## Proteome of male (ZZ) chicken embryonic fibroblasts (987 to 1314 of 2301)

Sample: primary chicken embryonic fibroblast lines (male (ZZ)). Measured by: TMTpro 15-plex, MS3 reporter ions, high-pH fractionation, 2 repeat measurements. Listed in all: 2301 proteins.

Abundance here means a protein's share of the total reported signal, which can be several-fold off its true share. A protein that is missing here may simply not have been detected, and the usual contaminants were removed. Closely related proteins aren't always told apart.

| Gene name | Accession | Name | Abundance (%) |
| --- | --- | --- | --- |
| Q6J4Y8 | Q6J4Y8 | submitted name: FUS/TLS | 0.015 |
| LYPLA2 | A0A8V0YRM3 | palmitoyl-protein hydrolase | 0.015 |
| APMAP | Q5ZIF1 | Adipocyte plasma membrane-associated protein | 0.015 |
| IARS2 | Q5ZKA2 | Isoleucine--tRNA ligase, mitochondrial | 0.015 |
| GALE | A0A8V0YTL8 | UDP-glucose 4-epimerase | 0.015 |
| DNAJB1 | A0A3Q2UAA1 | submitted name: DnaJ heat shock protein family (Hsp40) member B1 | 0.015 |
| ARHGAP17 | A0A8V0Z535 | submitted name: Rho GTPase activating protein 17 | 0.015 |
| NUMB | A0A8V0ZGI6 | Protein numb homolog | 0.015 |
| GOSR2 | A0A8V1AC45 | submitted name: Golgi SNAP receptor complex member 2 | 0.015 |
| UBE2V1 | A0A8V0YR84 | submitted name: Ubiquitin conjugating enzyme E2 V1 | 0.015 |
| SCCPDH | A0A8V0XZS5 | submitted name: Saccharopine dehydrogenase (putative) | 0.015 |
| KLC2 | A0A8V0Z790 | Kinesin light chain | 0.015 |
| ATP5F1AZ | A0A1D5PN54 | ATP synthase subunit alpha | 0.015 |
| HMGB1 | A0A8V0XMI5 | submitted name: High mobility group box 1 | 0.015 |
| PM5 | A0A8V0ZFY8 | Prealbumin-like fold domain-containing protein | 0.015 |
| LOC100859645 | A0A8V0X7B2 | glutathione transferase | 0.015 |
| GNL3 | F1NLK0 | Guanine nucleotide-binding protein-like 3 | 0.015 |
| SH3GLB2 | A0A8V1A9T7 | Endophilin-B1 | 0.015 |
| DAD1 | O13113 | Dolichyl-diphosphooligosaccharide--protein glycosyltransferase subunit DAD1 | 0.015 |
| SLC12A4 | A0A3Q2U2M5 | submitted name: Solute carrier family 12 member 4 | 0.015 |
| TRMT1L | A0A8V0ZPD7 | TRMT1-like protein | 0.015 |
| PAWR | A0A8V0YLI1 | submitted name: Pro-apoptotic WT1 regulator | 0.015 |
| MAP2K3 | A0A8V0ZIQ5 | submitted name: Mitogen-activated protein kinase kinase 3 | 0.015 |
| NUP205 | E1BV83 | submitted name: Nucleoporin 205 | 0.015 |
| GLT8D1 | A0A8V1ABX1 | submitted name: Glycosyltransferase 8 domain containing 1 | 0.015 |
| NUP98 | A0A8V0XI70 | Nuclear pore complex protein Nup98-Nup96 | 0.015 |
| PYCR1 | A0A1D5PKK0 | Pyrroline-5-carboxylate reductase | 0.015 |
| UBR4 | A0A8V0ZKZ2 | submitted name: Ubiquitin protein ligase E3 component n-recognin 4 | 0.015 |
| A0A8V0X2U7 | A0A8V0X2U7 | FACT complex subunit | 0.015 |
| CYB5A | A0A8V0X4A3 | submitted name: Cytochrome b5 type A | 0.015 |
| RAB5B | A0A8V1A235 | submitted name: RAB5B, member RAS onco family | 0.015 |
| CYP20A1 | A0A8V0ZNJ0 | submitted name: Cytochrome P450 family 20 subfamily A member 1 | 0.015 |
| U2AF1 | A0A8V0YBF7 | submitted name: U2 small nuclear RNA auxiliary factor 1 | 0.015 |
| LOC422151 | A0A8V0Z3M5 | Fibronectin type-III domain-containing protein | 0.015 |
| RCJMB04_6f15 | Q5F3V1 | Tubulin--tyrosine ligase-like protein 12 | 0.014 |
| NAA16 | A0A8V0XIB0 | submitted name: N-alpha-acetyltransferase 16, NatA auxiliary subunit | 0.014 |
| CSNK2B | P67869 | Casein kinase II subunit beta | 0.014 |
| NUP88 | A0A8V1AL56 | submitted name: Nucleoporin 88 | 0.014 |
| FNDC3B | A0A8V0Z6T3 | submitted name: Fibronectin type III domain containing 3B | 0.014 |
| MINPP1 | A0A8V0ZRM7 | Multiple inositol polyphosphate phosphatase 1 | 0.014 |
| FAP | F1NDP3 | Dipeptidyl peptidase 4 | 0.014 |
| SON | A0A8V0YE42 | submitted name: SON DNA and RNA binding protein | 0.014 |
| SNX2 | A0A8V0X1K2 | Sorting nexin-2 | 0.014 |
| MOB1A | A0A8V0ZFL4 | submitted name: MOB kinase activator 1A | 0.014 |
| PGM2 | A0A8V0YKL1 | phosphoglucomutase (alpha-D-glucose-1,6-bisphosphate-dependent) | 0.014 |
| STK38L | A0A8V0YB42 | submitted name: Serine/threonine kinase 38 like | 0.014 |
| MAGT1 | A0A8V0YLF9 | submitted name: Magnesium transporter 1 | 0.014 |
| GLOD4 | A0A8V1ANS7 | submitted name: Glyoxalase domain containing 4 | 0.014 |
| ENOPH1 | A0A1L1RQM2 | Enolase-phosphatase E1 | 0.014 |
| EIF4G3 | A0A8V0ZAW7 | submitted name: Eukaryotic translation initiation factor 4 gamma 3 | 0.014 |
| BAG2 | R4GL30 | submitted name: BAG cochaperone 2 | 0.014 |
| MVD | A0A8V0Y2W7 | Diphosphomevalonate decarboxylase | 0.014 |
| PAK2 | E1BS97 | non-specific serine/threonine protein kinase | 0.014 |
| CYFIP1 | E1BW56 | Cytoplasmic FMR1-interacting protein | 0.014 |
| RSL1D1 | A0A8V0ZD69 | submitted name: Ribosomal L1 domain containing 1 | 0.014 |
| RAB5C | Q98932 | Ras-related protein Rab-5C | 0.014 |
| FILIP1L | A0A8V0XSE7 | submitted name: Filamin A interacting protein 1 like | 0.014 |
| EXOSC7 | A0A8V0Z0X7 | submitted name: Exosome component 7 | 0.014 |
| PGK | P51903 | Phosphoglycerate kinase | 0.014 |
| PLXNA1 | A0A8V0ZNY6 | submitted name: Plexin A1 | 0.014 |
| PMM2 | A0A8V0Z0B1 | Phosphomannomutase | 0.014 |
| DRG1 | F1NX13 | submitted name: Developmentally regulated GTP binding protein 1 | 0.014 |
| PALM2AKAP2 | A0A8V0Y1T7 | submitted name: PALM2-AKAP2 fusion | 0.014 |
| NTPCR | A0A8V0Y4I0 | submitted name: Nucleoside-triphosphatase, cancer-related | 0.014 |
| CCDC50 | A0A8V0YNA5 | submitted name: Coiled-coil domain containing 50 | 0.014 |
| LSM14A | A0A8V0Y0U5 | submitted name: LSM14A, mRNA processing body assembly factor | 0.014 |
| UEVLD | E1BWW2 | submitted name: Tumor susceptibility 101 | 0.014 |
| ERH | A0A8V0ZKL5 | Enhancer of rudimentary homolog | 0.014 |
| hLAMP-1 | A3RL83 | Acidic leucine-rich nuclear phosphoprotein 32 family member | 0.014 |
| ATP6V1H | A0A8V0XJL5 | V-type proton ATPase subunit H | 0.014 |
| GLIPR2 | A0A8V0XWU9 | submitted name: GLI pathogenesis related 2 | 0.014 |
| NPLOC4 | A0A8V1ADC7 | submitted name: NPL4 homolog, ubiquitin recognition factor | 0.014 |
| DOHH | Q5ZIP3 | Deoxyhypusine hydroxylase | 0.014 |
| CAPN2 | A0A8V0YQF3 | Calpain-2 catalytic subunit | 0.014 |
| CRTAP | Q6JHU5 | submitted name: Cartilage associated protein | 0.014 |
| ZNF326 | Q5ZJ02 | DBIRD complex subunit ZNF326 | 0.014 |
| TERB1 | A0A8V0XZM5 | NEDD8-activating enzyme E1 regulatory subunit | 0.014 |
| NQO1 | A0A8V0Y1T0 | submitted name: NAD(P)H quinone dehydrogenase 1 | 0.014 |
| LMAN2 | A0A8V0Y7G8 | submitted name: Lectin, mannose binding 2 | 0.014 |
| GRPEL1 | Q5ZHV6 | GrpE protein homolog | 0.014 |
| ZMPSTE24 | A0A1L1RJ89 | CAAX prenyl protease | 0.014 |
| A0A8V0X7S3 | A0A8V0X7S3 | Eukaryotic translation initiation factor 3 subunit C N-terminal domain-containing protein | 0.014 |
| GHITM | A0A8V0Y8R9 | submitted name: Growth hormone inducible transmembrane protein | 0.014 |
| SUN2 | A0A8V0YMK5 | submitted name: Sad1 and UNC84 domain containing 2 | 0.014 |
| CDK5RAP3 | A0A8V0ZNV5 | submitted name: CDK5 regulatory subunit associated protein 3 | 0.013 |
| DNAJC8 | F1ND15 | submitted name: DnaJ heat shock protein family (Hsp40) member C8 | 0.013 |
| RPS13 | Q6ITC7 | Small ribosomal subunit protein uS15 | 0.013 |
| RAP2A | E1BQI2 | small monomeric GTPase | 0.013 |
| LUZP1 | A0A8V0YPS1 | submitted name: Leucine zipper protein 1 | 0.013 |
| MCM3 | F1NFJ0 | DNA replication licensing factor MCM3 | 0.013 |
| EPS15L1 | A0A8V1AID8 | Epidermal growth factor receptor substrate 15-like 1 | 0.013 |
| AFDN | A0A8V0XEE1 | submitted name: Afadin, adherens junction formation factor | 0.013 |
| ANXA7 | A0A8V0ZHE1 | Annexin | 0.013 |
| PHPT1L | A0A3Q3AHU9 | 14 kDa phosphohistidine phosphatase | 0.013 |
| USP7 | A0A8V0Z5X3 | Ubiquitin carboxyl-terminal hydrolase 7 | 0.013 |
| PTPN23 | A0A8V1ADX0 | submitted name: Protein tyrosine phosphatase non-receptor type 23 | 0.013 |
| GSTO2 | A0A8V0ZJE0 | Glutathione S-transferase omega | 0.013 |
| HDAC2 | A0A8V0YJN7 | Histone deacetylase 2 | 0.013 |
| TBCA | F1NVH2 | Tubulin-specific chaperone A | 0.013 |
| ADSS2 | Q5ZJL5 | Adenylosuccinate synthetase isozyme 2 | 0.013 |
| NEMF | A0A8V0Z307 | submitted name: Nuclear export mediator factor | 0.013 |
| Rab23 | A8VIF4 | submitted name: Rab23 GTPase | 0.013 |
| IGF2BP3 | A0A8V0X5N3 | submitted name: Insulin like growth factor 2 mRNA binding protein 3 | 0.013 |
| SEC24A | E1BSA7 | submitted name: SEC24 homolog A, COPII coat complex component | 0.013 |
| GNS | F1NI04 | N-acetylglucosamine-6-sulfatase | 0.013 |
| PPP2R2A | A0A8V0YZY5 | Serine/threonine-protein phosphatase 2A 55 kDa regulatory subunit B | 0.013 |
| DLAT | A0A8V0ZWH3 | Acetyltransferase component of pyruvate dehydrogenase complex | 0.013 |
| TOP2B | O42131 | DNA topoisomerase 2-beta | 0.013 |
| RCJMB04_13l7 | Q5ZK20 | Protein disulfide-isomerase A4 | 0.013 |
| SYAP1 | A0A8V0XCH1 | submitted name: Synapse associated protein 1 | 0.013 |
| SBDS | Q5ZIY4 | Ribosome maturation protein SBDS | 0.013 |
| MYLK | A0A8V0Z163 | Myosin light chain kinase, smooth muscle | 0.013 |
| SDF4 | Q5ZKE5 | 45 kDa calcium-binding protein | 0.013 |
| MYO1D | A0A8V0ZQP1 | submitted name: Myosin ID | 0.013 |
| SUCLA2 | Q5F3B9 | Succinate--CoA ligase | 0.013 |
| EPN2 | A0A3Q2UI02 | submitted name: Epsin 2 | 0.013 |
| EIF6 | A0A1D5PNG3 | Eukaryotic translation initiation factor 6 | 0.013 |
| CORO1B | A0A8V0ZQD9 | Coronin | 0.013 |
| RBMXL3 | F1NCI5 | submitted name: Heterogeneous nuclear ribonucleoprotein A0 | 0.013 |
| ACTL6A | A0A8V0YYJ9 | submitted name: Actin like 6A | 0.013 |
| ARPC5 | Q5ZMV5 | Actin-related protein 2/3 complex subunit 5 | 0.013 |
| VDAC1 | A0A8V0Z0Y0 | submitted name: Voltage dependent anion channel 1 | 0.013 |
| MAP4K4 | A0A8V0YKK3 | submitted name: Mitogen-activated protein kinase kinase kinase kinase 4 | 0.012 |
| H2AZ2 | A0A8V0Z9F2 | Histone H2A | 0.012 |
| RBM17 | A0A8V0XUL9 | Splicing factor 45 | 0.012 |
| NAT10 | A0A8V1A820 | RNA cytidine acetyltransferase | 0.012 |
| ECH1 | A0A8V0Y2T0 | submitted name: Enoyl-CoA hydratase 1 | 0.012 |
| LONP1 | A0A1D5NYJ2 | Lon protease homolog, mitochondrial | 0.012 |
| RCJMB04_13a24 | Q5ZK58 | ceramidase | 0.012 |
| P32882 | P32882 | Tubulin beta-2 chain | 0.012 |
| RCJMB04_1g4 | Q5ZMR4 | Serine/arginine-rich splicing factor 10 | 0.012 |
| PES1 | A0A8V0X2P8 | Pescadillo homolog | 0.012 |
| ANKFY1 | A0A8V1AMB3 | submitted name: Ankyrin repeat and FYVE domain containing 1 | 0.012 |
| BZW2 | A0A8V0XSJ1 | submitted name: Basic leucine zipper and W2 domains 2 | 0.012 |
| LUC7L | A0A8V0Z0F5 | submitted name: LUC7 like | 0.012 |
| NANS | Q5ZMH8 | submitted name: N-acetylneuraminate synthase | 0.012 |
| AP1G1 | A0A8V0Y093 | AP-1 complex subunit gamma | 0.012 |
| VAPA | A0A8V0X9V1 | submitted name: VAMP associated protein A | 0.012 |
| PITPNA | A0A8V1ACC5 | submitted name: Phosphatidylinositol transfer protein alpha | 0.012 |
| CAMK2D | A0A8V0XB58 | calcium/calmodulin-dependent protein kinase | 0.012 |
| CHCHD3 | A0A8V0XMW6 | submitted name: Coiled-coil-helix-coiled-coil-helix domain containing 3 | 0.012 |
| NRDC | F1NLC8 | submitted name: Nardilysin convertase | 0.012 |
| SRSF2 | P30352 | Serine/arginine-rich splicing factor 2 | 0.012 |
| MOSPD2 | A0A8V0X9A6 | submitted name: Motile sperm domain containing 2 | 0.012 |
| CTPS1 | A0A1D5PSR2 | CTP synthase | 0.012 |
| SMARCA2 | A0A1D5PC01 | submitted name: SWI/SNF related, matrix associated, actin dependent regulator of chromatin, subfamily a, member 2 | 0.012 |
| INPP1 | A0A8V0ZXZ7 | Inositol polyphosphate 1-phosphatase | 0.012 |
| FHL3 | A0A8V0YPE1 | submitted name: Four and a half LIM domains 3 | 0.012 |
| GMPS | F1NAQ8 | GMP synthase (glutamine-hydrolyzing) | 0.012 |
| RCJMB04_22k18 | Q5ZIY8 | Ribonuclease inhibitor | 0.012 |
| YAP1 | A0A8V0XQF4 | submitted name: Yes associated protein 1 | 0.012 |
| ARBP | O42403 | submitted name: Attachment region binding protein | 0.012 |
| BDH2 | A0A8V0YS74 | submitted name: 3-hydroxybutyrate dehydrogenase 2 | 0.012 |
| CDK18 | A0A8V1A6P5 | submitted name: Cyclin dependent kinase 18 | 0.012 |
| GMPPB | A0A8V1ACT2 | submitted name: GDP-mannose pyrophosphorylase B | 0.012 |
| TMEM263 | F1NZP4 | submitted name: Transmembrane protein 263 | 0.012 |
| PDS5B | A0A8V0XT87 | submitted name: PDS5 cohesin associated factor B | 0.012 |
| NUP155 | F1NPS0 | submitted name: Nucleoporin 155 | 0.012 |
| CARHSP1 | A0A3Q2UIH0 | submitted name: Calcium regulated heat stable protein 1 | 0.012 |
| B0M1D7 | B0M1D7 | submitted name: Quaking protein | 0.012 |
| VAT1L | A0A8V0XPJ0 | submitted name: Vesicle amine transport 1 like | 0.012 |
| DNAJC3 | A0A8V0XGN9 | submitted name: DnaJ heat shock protein family (Hsp40) member C3 | 0.012 |
| GALC | A0A8V0ZAV4 | Galactocerebrosidase | 0.012 |
| BTF3L4 | A0A8V1A4K6 | Transcription factor BTF3 | 0.012 |
| RAB27A | A0A8V0ZEG2 | small monomeric GTPase | 0.012 |
| G3BP2 | A0A8V0XGR2 | submitted name: G3BP stress granule assembly factor 2 | 0.012 |
| PPFIA1 | A0A8V1A772 | submitted name: PTPRF interacting protein alpha 1 | 0.012 |
| TMX3 | A0A8V0X9Y3 | submitted name: Thioredoxin related transmembrane protein 3 | 0.012 |
| THYN1 | A0A8V0ZXE5 | Thymocyte nuclear protein 1 | 0.012 |
| STIM1 | A0A8V0XCW6 | submitted name: Stromal interaction molecule 1 | 0.012 |
| PDCD6 | F1NHD8 | submitted name: Programmed cell death 6 | 0.012 |
| MBNL1 | A3F956 | submitted name: Muscleblind like splicing regulator 1 | 0.012 |
| U2SURP | A0A8V0YTU7 | submitted name: U2 snRNP associated SURP domain containing | 0.012 |
| AFG3L2 | A0A8V0X9X4 | submitted name: AFG3 like matrix AAA peptidase subunit 2 | 0.012 |
| VASP | A0A8V0Y1D6 | submitted name: Vasodilator stimulated phosphoprotein | 0.012 |
| DNAJC9 | E1C8S9 | submitted name: DnaJ heat shock protein family (Hsp40) member C9 | 0.012 |
| RPS21 | A0A8V0ZQ38 | 40S ribosomal protein S21 | 0.012 |
| ARGLU1 | Q5ZL35 | Arginine and glutamate-rich protein 1 | 0.012 |
| RARS | A0A8V0XY40 | Arginine--tRNA ligase, cytoplasmic | 0.012 |
| SNX3 | Q5ZIA3 | submitted name: Sorting nexin 3 | 0.012 |
| NXF1 | A0A8V0X1Y3 | Nuclear RNA export factor 1 | 0.012 |
| WDR26 | A0A8V0YWH5 | submitted name: WD repeat domain 26 | 0.011 |
| IST1 | A0A8V0XXX2 | IST1 homolog | 0.011 |
| TM9SF3 | A0A8V0ZCD6 | Transmembrane 9 superfamily member | 0.011 |
| CYP51 | Q0KKP4 | submitted name: Lanosterol 14alpha-demethylase | 0.011 |
| A0A547 | A0A547 | Trifunctional purine biosynthetic protein adenosine-3 | 0.011 |
| SASH1 | A0A8V0XLI8 | submitted name: SAM and SH3 domain containing 1 | 0.011 |
| LOC121111746 | A0A1D5PKI0 | submitted name: H1.10 linker histone | 0.011 |
| CS | A0A8V1A0Y3 | Citrate synthase | 0.011 |
| ALDH3A2 | A0A8V1AKL9 | Aldehyde dehydrogenase | 0.011 |
| CISD2 | A0A8V0YYM2 | CDGSH iron-sulfur domain-containing protein 2 | 0.011 |
| ERG28 | A0A8V0XLK2 | submitted name: Ergosterol biosynthesis 28 homolog | 0.011 |
| A0A8V1A3N8 | A0A8V1A3N8 | submitted name: PYM homolog 1, exon junction complex associated factor | 0.011 |
| RAB8B | A0A8V0ZXW3 | submitted name: RAB8B, member RAS oncogene family | 0.011 |
| KDELC1 | E1BSM9 | submitted name: Protein O-glucosyltransferase 2 | 0.011 |
| RIPK1 | Q5F3U2 | submitted name: Receptor interacting serine/threonine kinase 1 | 0.011 |
| PTPN1 | A0A8V0YHN7 | protein-tyrosine-phosphatase | 0.011 |
| CCN2 | Q98TQ8 | submitted name: Cellular communication network factor 2 | 0.011 |
| RBMS1 | A0A8V0ZG76 | submitted name: RNA binding motif single stranded interacting protein 1 | 0.011 |
| TRIM7.2 | A5HUJ4 | submitted name: Tripartite motif protein 7 | 0.011 |
| COX5A | A0A8V0ZU95 | Cytochrome c oxidase subunit 5A, mitochondrial | 0.011 |
| NOL10 | E1BXP3 | Nucleolar protein 10 | 0.011 |
| LNPK | A0A8V0ZQ31 | Endoplasmic reticulum junction formation protein lunapark | 0.011 |
| NT5C2 | A0A8V0ZHG8 | submitted name: 5'-nucleotidase, cytosolic II | 0.011 |
| cpsmb7 | Q7ZT63 | Proteasome subunit beta | 0.011 |
| CDC5L | A0A8V0XY25 | submitted name: Cell division cycle 5 like | 0.011 |
| HDGFRP2 | A0A8V1A7X4 | submitted name: Hepatoma-derived growth factor-related protein 2 | 0.011 |
| Mtch2 | Q9PVL6 | submitted name: Mitochondrial carrier 2 | 0.011 |
| DNPEP | A0A8V0ZCX8 | Aspartyl aminopeptidase | 0.011 |
| TCEA1 | A0A8V0XD38 | Transcription elongation factor | 0.011 |
| GOLIM4 | A0A8V0X7L5 | submitted name: Golgi integral membrane protein 4 | 0.011 |
| DRG2 | F1NIK3 | submitted name: Developmentally regulated GTP binding protein 2 | 0.011 |
| PPA2 | A0A8V0XKR9 | inorganic diphosphatase | 0.011 |
| ERO1A | A0A8V0YY13 | submitted name: Endoplasmic reticulum oxidoreductase 1 alpha | 0.011 |
| ABHD12B | A0A8V0ZB68 | AB hydrolase-1 domain-containing protein | 0.011 |
| SMARCA5 | A0A8V0Y5Z2 | submitted name: SWI/SNF related, matrix associated, actin dependent regulator of chromatin, subfamily a, member 5 | 0.011 |
| GBE1 | A0A8V0XWS9 | 1,4-alpha-glucan branching enzyme | 0.011 |
| RAP1B | A0A8V0Y9R6 | submitted name: RAP1B, member of RAS onco family | 0.011 |
| PICALM | A0A8V0XYH6 | submitted name: Phosphatidylinositol binding clathrin assembly protein | 0.011 |
| CD2AP | A0A8V0XTU4 | submitted name: CD2 associated protein | 0.011 |
| RPL36 | Q98TF6 | Large ribosomal subunit protein eL36 | 0.011 |
| P12902 | P12902 | Non-histone chromosomal protein HMG-14A | 0.011 |
| LOC121108097 | A0A8V0ZS91 | RNA helicase | 0.011 |
| PPP1R19L | A0A8V0ZT93 | submitted name: Protein phosphatase 1 regulatory subunit 9 like | 0.011 |
| POFUT1 | Q8AWB4 | GDP-fucose protein O-fucosyltransferase 1 | 0.01 |
| SEL1L | A0A8V0XTH6 | submitted name: SEL1L adaptor subunit of ERAD E3 ubiquitin ligase | 0.01 |
| ARIH1 | A0A1D5PH50 | RBR-type E3 ubiquitin transferase | 0.01 |
| CUX1 | A0A8V1AMZ7 | Homeobox protein cut-like | 0.01 |
| METTL7A | A0A1D5PA28 | submitted name: Methyltransferase like 7A | 0.01 |
| MPST | A0A8V0YPU2 | Sulfurtransferase | 0.01 |
| SNX9 | A0A8V0XPM1 | Sorting nexin | 0.01 |
| SLC16A3 | P57788 | Monocarboxylate transporter 4 | 0.01 |
| DNAJC7 | A0A8V0ZT85 | submitted name: DnaJ heat shock protein family (Hsp40) member C7 | 0.01 |
| PRPF4 | F1NNQ9 | submitted name: Pre-mRNA processing factor 4 | 0.01 |
| DOCK1 | A0A8V0X6K0 | submitted name: Dedicator of cytokinesis 1 | 0.01 |
| CTNNB1 | A0A1D5NYE8 | submitted name: Catenin beta 1 | 0.01 |
| ATL1 | A0A8V0Z3P1 | submitted name: Atlastin GTPase 1 | 0.01 |
| PPP6R3 | A0A8V1ABS4 | submitted name: Protein phosphatase 6 regulatory subunit 3 | 0.01 |
| PDHX | A0A8V1A102 | Dihydrolipoamide acetyltransferase component of pyruvate dehydrogenase complex | 0.01 |
| TSPAN6 | E1C857 | Tetraspanin | 0.01 |
| NUDT21 | A0A8V0ZZL5 | Cleavage and polyadenylation specificity factor subunit 5 | 0.01 |
| ACAT2 | A0A8V0XH76 | submitted name: Acetyl-CoA acetyltransferase 2 | 0.01 |
| RER1 | A0A8V0ZCA9 | Protein RER1 | 0.01 |
| ERLEC1 | A0A8V0YZ57 | Endoplasmic reticulum lectin | 0.01 |
| RCJMB04_10k5 | Q5ZKI1 | Chloride intracellular channel protein | 0.01 |
| PFDN4 | F1NP43 | Prefoldin subunit 4 | 0.01 |
| A0A8V0X2C5 | A0A8V0X2C5 | Neutral alpha-glucosidase AB | 0.01 |
| HEXB | F1NTQ2 | Beta-hexosaminidase | 0.01 |
| FAM3C | E1BWA9 | submitted name: Family with sequence similarity 3, member C | 0.01 |
| WDR43 | A0A8V0Z9V2 | submitted name: WD repeat domain 43 | 0.01 |
| TMEM119 | A0A8V0ZII7 | submitted name: Transmembrane protein 119 | 0.01 |
| HMGA1 | A0A8V1A865 | submitted name: High mobility group AT-hook 1 | 0.01 |
| GNA13 | A0A1D5PQE8 | submitted name: G protein subunit alpha 13 | 0.01 |
| CD63 | A0A8V0ZSG5 | submitted name: CD63 molecule | 0.01 |
| PDCD11 | A0A8V0ZNQ3 | submitted name: Programmed cell death 11 | 0.0099 |
| TM9SF2 | A0A8V0XMH2 | Transmembrane 9 superfamily member | 0.0099 |
| TRAM | Q8AXQ0 | Translocating chain-associated membrane protein | 0.0099 |
| UNC45A | A0A1D5P9T4 | submitted name: Unc-45 myosin chaperone A | 0.0098 |
| STOML2 | A0A8V0YBI3 | submitted name: Stomatin like 2 | 0.0098 |
| TLDC1 | A0A8V0XTG9 | submitted name: TBC/LysM-associated domain containing 1 | 0.0098 |
| CIAPIN1 | A0A8V0ZPK8 | Anamorsin | 0.0098 |
| NUDT16L1 | Q9IAY5 | Tudor-interacting repair regulator protein | 0.0098 |
| CNN2 | Q5ZKU6 | Calponin | 0.0098 |
| ACAA1 | A0A8V1AB84 | submitted name: Acetyl-CoA acyltransferase 1 | 0.0097 |
| RCJMB04_31a13 | Q5ZI29 | Isocitrate dehydrogenase | 0.0097 |
| PFKL | A0A8V0ZTG8 | ATP-dependent 6-phosphofructokinase | 0.0097 |
| FAM98A | Q5ZMB0 | submitted name: Family with sequence similarity 98 member A | 0.0097 |
| NAA50 | A0A8V0ZW70 | submitted name: N-alpha-acetyltransferase 50, NatE catalytic subunit | 0.0097 |
| ISOC1 | A0A8V0YBX0 | submitted name: Isochorismatase domain containing 1 | 0.0097 |
| ERGIC3 | R4GJ83 | Endoplasmic reticulum-Golgi intermediate compartment protein | 0.0097 |
| CUL3 | A0A8V1AA49 | submitted name: Cullin 3 | 0.0096 |
| AP2S1 | A0A8V0YAC5 | AP complex subunit sigma | 0.0096 |
| PGRMC1 | Q5ZKN2 | Membrane-associated progesterone receptor component 1 | 0.0095 |
| FEN1 | Q5ZLN4 | Flap endonuclease 1 | 0.0095 |
| TAX1BP3 | A0A8V1ANM3 | Tax1-binding protein 3 | 0.0095 |
| PNN | E1C2F2 | Pinin | 0.0095 |
| ATP6V1D | A0A8V0ZBC9 | V-type proton ATPase subunit D | 0.0094 |
| HN1 | A0A1L1RUW4 | submitted name: Hematological and neurological expressed 1 | 0.0094 |
| BNAS1 | Q25QX5 | submitted name: BASH/BLNK N-terminal associated protein 1 | 0.0094 |
| PRKACB | R4GIN8 | cAMP-dependent protein kinase | 0.0094 |
| Q5DWF6 | Q5DWF6 | submitted name: Transcription factor GA binding protein, alpha subunit | 0.0094 |
| ACTR10L | A0A8V0Z7R2 | Actin-related protein 10 | 0.0094 |
| VAT1 | A0A8V0ZQV0 | submitted name: Vesicle amine transport 1 | 0.0094 |
| NIF3L1 | A0A8V1A000 | submitted name: NGG1 interacting factor 3 like 1 | 0.0094 |
| CBX1 | A0A8V0ZR83 | submitted name: Chromobox 1 | 0.0094 |
| CDV3 | Q5ZLH9 | Protein CDV3 homolog | 0.0094 |
| SNRPB2 | A0A8V0Z968 | submitted name: Small nuclear ribonucleoprotein polypeptide B2 | 0.0094 |
| RCJMB04_2p9 | Q5ZM69 | Ribonucleoside-diphosphate reductase | 0.0094 |
| PRKAR2A | A0A8V0Z8R3 | submitted name: Protein kinase cAMP-dependent type II regulatory subunit alpha | 0.0094 |
| PLA2G4A | P49147 | Cytosolic phospholipase A2 | 0.0093 |
| chSAP18 | Q90ZH5 | Histone deacetylase complex subunit SAP18 | 0.0093 |
| SRSF5A | A0A1D5P407 | submitted name: Serine/arginine-rich splicing factor 5a | 0.0093 |
| POLDIP3 | Q5F4B6 | submitted name: DNA polymerase delta interacting protein 3 | 0.0093 |
| HSPA14 | A0A8V0XNV2 | submitted name: Heat shock protein family A (Hsp70) member 14 | 0.0093 |
| LBR | A0A8V0YXW8 | Delta(14)-sterol reductase LBR | 0.0092 |
| DCN | A0A8V0YJB8 | Decorin | 0.0092 |
| CWF19L1 | A0A8V0XYS4 | IkappaB kinase | 0.0092 |
| COTL1 | C7G537 | submitted name: ADF actin binding protein | 0.0092 |
| MSI2 | A0A8V1AIS2 | submitted name: Musashi RNA binding protein 2 | 0.0092 |
| LOC107049545 | A0A8V0Z2Y8 | submitted name: Cytochrome c oxidase subunit 5B | 0.0092 |
| FAF1 | A0A1D5NY89 | submitted name: Fas associated factor 1 | 0.0092 |
| alpha-fTM | Q91005 | submitted name: Alpha tropomyosin of brain | 0.0091 |
| SMAP1 | A0A8V0X320 | submitted name: Small ArfGAP 1 | 0.0091 |
| RCJMB04_6k8 | Q5ZLD5 | Methylosome protein WDR77 | 0.0091 |
| LNPEP | A0A8V0YL83 | submitted name: Leucyl and cystinyl aminopeptidase | 0.0091 |
| LUC7L3 | A0A1D5P7P5 | submitted name: LUC7 like 3 pre-mRNA splicing factor | 0.0091 |
| HECTD1 | A0A8V0XV28 | E3 ubiquitin-protein ligase | 0.0091 |
| DOCK7 | A0A8V0ZYC9 | submitted name: Dedicator of cytokinesis 7 | 0.009 |
| P3H3 | A0A8V0ZW10 | procollagen-proline 3-dioxygenase | 0.009 |
| NSDHL | A0A8V0YP23 | submitted name: NAD(P) dependent steroid dehydrogenase-like | 0.009 |
| TXNDC12 | A0A8V1A059 | Thioredoxin domain-containing protein 12 | 0.009 |
| GPX4 | A0A8V1AGW9 | Glutathione peroxidase | 0.009 |
| SLC25A22 | A0A8V0ZTQ5 | submitted name: Solute carrier family 25 member 22 | 0.009 |
| UCHL5 | A0A8V0YGG7 | Ubiquitin carboxyl-terminal hydrolase | 0.009 |
| PRMT4 | A0A2D3I4C6 | Histone-arginine methyltransferase CARM1 | 0.009 |
| GALNT2 | A0A8V0XYE0 | Polypeptide N-acetylgalactosaminyltransferase | 0.009 |
| ADRM1 | A0A1D5NTD3 | submitted name: Adhesion regulating molecule 1 | 0.009 |
| D0VX26 | D0VX26 | Cytochrome c | 0.0089 |
| COG6 | A0A3Q2UCG9 | Conserved oligomeric Golgi complex subunit 6 | 0.0089 |
| MAPRE3 | A0A8V0Y1T3 | submitted name: Microtubule associated protein RP/EB family member 3 | 0.0088 |
| TMF1 | A0A8V0ZBG5 | submitted name: TATA element modulatory factor 1 | 0.0088 |
| MCM4 | E1C2U4 | DNA replication licensing factor MCM4 | 0.0088 |
| C12orf10 | A0A8V0ZZL9 | submitted name: MYG1 exonuclease | 0.0088 |
| EVL | A0A8V0YPY9 | submitted name: Enah/Vasp-like | 0.0088 |
| MSRB3 | A0A8V0YEE8 | Peptide-methionine (R)-S-oxide reductase | 0.0088 |
| SRGAP2 | A0A8V1ACI3 | SLIT-ROBO Rho GTPase-activating protein 2 | 0.0087 |
| DPP7 | A0A8V1AEN9 | submitted name: Dipeptidyl peptidase 7 | 0.0087 |
| PHLDB2 | A0A8V0XPF2 | submitted name: Pleckstrin homology like domain family B member 2 | 0.0087 |